# Wee1, Wee1-like protein kinase, Mus musculus [P47810]

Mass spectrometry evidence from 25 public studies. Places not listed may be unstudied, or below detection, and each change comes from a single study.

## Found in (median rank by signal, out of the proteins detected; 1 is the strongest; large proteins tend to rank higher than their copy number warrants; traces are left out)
MutuDC cells: no. 1900 of 6400 (1 study)
bone marrow inflammatory monocytes: no. 3100 of 6700 (1 study)
MIN6 cells: no. 3500 of 8300 (1 study)
anterior presomitic mesoderm: no. 3600 of 7500 (1 study)
posterior presomitic mesoderm: no. 3600 of 7400 (1 study)
somites: no. 3700 of 7500 (1 study)
blood progenitor cells: no. 3900 of 8300 (1 study)
MH22a cells: no. 3400 of 6300 (1 study)
spermatocytes: no. 4200 of 7000 (1 study)
embryonic stem cells: no. 4500 of 7700 (2 studies, 3300 to 5600)
spermatogonia: no. 4600 of 7300 (1 study)
B cells: no. 5100 of 7500 (1 study)

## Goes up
activated vs naive — primary B cells from mouse lymph nodes — quantified only in Activated control (n=3)
LPS and IL-4 (24 h) vs naive — CD19+ B cells sorted from lymph nodes of adult C57BL/6 mice — quantified only in LPS + IL-4 (n=3)
anti-CD40 + IL-4 (40 h) vs naive — B cells purified from lymph nodes of adult C57BL/6 mice — quantified only in CD40 + IL-4 (n=3)
anti-IgM (40 h) vs naive — B cells purified from lymph nodes of adult C57BL/6 mice — quantified only in IgM (n=3)
anti-IgM + anti-CD40 (40 h) vs naive — B cells purified from lymph nodes of adult C57BL/6 mice — quantified only in IgM + CD40 (n=3)
anti-IgM + anti-CD40 + IL-4 (40 h) vs naive — B cells purified from lymph nodes of adult C57BL/6 mice — quantified only in IgM + CD40 + IL-4 (n=3)
anti-IgM + IL-4 (40 h) vs naive — B cells purified from lymph nodes of adult C57BL/6 mice — quantified only in IgM + IL-4 (n=3)
CD3/CD28 stimulation for 48 h vs not stimulated, Foxk1 knockout — CD8+ T cells from wild-type mice — quantified only in KO 48 h (n=4)
mTOR inhibitor (48 h) vs untreated — mouse E14 embryonic stem cells — 2-fold (n=3)
Kdm5b knockout pool vs wild type — immortalized adult-derived mouse microglial (IMG) cells — 1.8-fold (n=3)
round spermatids vs late diplotene spermatocytes — sorted male germ cells from mouse testis — 4.1-fold (n=3)

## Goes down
Myc knockout vs control — splenic follicular B cells from mice, sorted and activated in culture with anti-IgM and IL-4 for 24 h — 3.9-fold (n=3)
rapamycin vs no rapamycin, both with anti-IgM + anti-CD40 + IL-4 — primary B cells from mouse lymph nodes, activated in culture — 2.2-fold (n=3)
TLR9 ligand added vs none, in wild-type B cells stimulated with anti-IgM and anti-CD40 — splenic CD23+ B cells from mice, purified and stimulated in vitro — 2-fold (n=4)
TLR9 ligand added vs none, in Rock1 knockout B cells stimulated with anti-IgM and anti-CD40 — splenic CD23+ B cells from mice, purified and stimulated in vitro — 2.1-fold (n=4)
200 nM halofuginone (5 h) vs untreated, in eIF2α A/A cells — mouse embryonic fibroblasts with non-phosphorylatable eIF2α (S51A, A/A) — 1.4-fold (n=2)
96 h vs 0 h — mouse embryonic stem cell-derived gastruloids — quantified only in 0 h (n=3)
Foxn1 overexpression vs GFP control, both in normoxia — cultured mouse keratinocytes co-cultured with dermal fibroblasts — 29-fold
Foxn1 overexpression vs GFP control, both in hypoxia — cultured mouse keratinocytes co-cultured with dermal fibroblasts — 15-fold
zygotene vs leptotene spermatocytes — sorted male germ cells from mouse testis — 3.5-fold (n=3)
fluvastatin pre-treatment vs none, both LPS + IL-4 in normal medium — splenic B cells from adult C57BL/6J mice — 3.1-fold (n=4)
fluvastatin pre-treatment vs none, both LPS + IL-4 in cholesterol-free medium — splenic B cells from adult C57BL/6J mice — 3.4-fold (n=4)
IL-1β and IL-23 (psoriatic) vs IL-7 alone (homeostatic) — in vitro-expanded IL-17-producing γδ T cells from mouse lymph nodes — 2.2-fold (n=12)

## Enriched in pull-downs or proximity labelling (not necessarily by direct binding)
LysoTag lysosome IP vs mock IP, VPS35 D620N — anti-HA pull-downs from immortalized mouse embryonic fibroblasts — quantified only in D620N lysosome IP (n=6)

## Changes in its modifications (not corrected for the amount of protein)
S127 phosphorylation (P47810): quizartinib (24 h) vs untreated — mouse Ba/F3 cells expressing FLT3-ITD with the insertion in the juxtamembrane domain — 2.6-fold lower (n=4)
S139 phosphorylation (P47810): quizartinib (24 h) vs untreated — mouse Ba/F3 cells expressing FLT3-ITD with the insertion in the juxtamembrane domain — 2.6-fold lower (n=4)
S150 phosphorylation (P47810): quizartinib (24 h) vs untreated — mouse Ba/F3 cells expressing FLT3-ITD with the insertion in the juxtamembrane domain — 1.9-fold lower (n=4)
S150 phosphorylation (P47810): 4OHT induction of cRAF-ErT2 (2 h) vs non-induced, both with DMSO — Erk1-knockout, Erk2-null mouse embryonic stem cells expressing analogue-sensitive Erk2 Q103A and inducible cRAF-ErT2 — 1.4-fold lower (n=3)
T187 and/or T190 phosphorylation (P47810): 72 h of epiblast-like cell induction vs untreated — mouse embryonic stem cells (E14TG2a) differentiated towards epiblast-like cells — 3.1-fold lower (n=4)
T187 and/or T190 phosphorylation (P47810): etoposide (0.5 µM, 4 h) vs untreated — mouse embryonic stem cells grown in SILAC medium — 1.8-fold lower (n=2)
T190 phosphorylation (P47810): day 3 vs day 1 after plating, Erk1 R84H — mouse NIH3T3 cell clones stably expressing human Erk1 — 10-fold lower (n=3)
T190 phosphorylation (P47810): full-length Fgfr2 overexpression vs GFP — mouse NMuMG mammary epithelial cells stably expressing the indicated construct — 1.8-fold lower (n=4)
T190 phosphorylation (P47810): Fgfr2 lacking exon 18 overexpression vs GFP — mouse NMuMG mammary epithelial cells stably expressing the indicated construct — 2.2-fold lower (n=4)